# Os01g0868900 – Os01g0868900 protein, Oryza sativa [A0A0P0VAU9]

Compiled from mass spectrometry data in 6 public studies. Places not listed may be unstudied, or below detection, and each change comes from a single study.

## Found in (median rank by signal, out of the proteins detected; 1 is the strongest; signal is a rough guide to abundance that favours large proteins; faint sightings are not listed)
• shoot  no. 280 of 4300 (1 study)
• shoot (Oryza sativa with Rhizoctonia solani)  no. 290 of 4300 (1 study)
• leaf  no. 570 of 3700 (4 studies, 120 to 3400)
• seedling  no. 1300 of 4200 (1 study)

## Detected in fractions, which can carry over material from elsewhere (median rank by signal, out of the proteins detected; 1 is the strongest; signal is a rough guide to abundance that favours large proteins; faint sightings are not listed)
• shoot, extracellular vesicles  no. 820 of 3900 (1 study)
• shoot, extracellular vesicles (Oryza sativa with Rhizoctonia solani)  no. 850 of 3300 (1 study)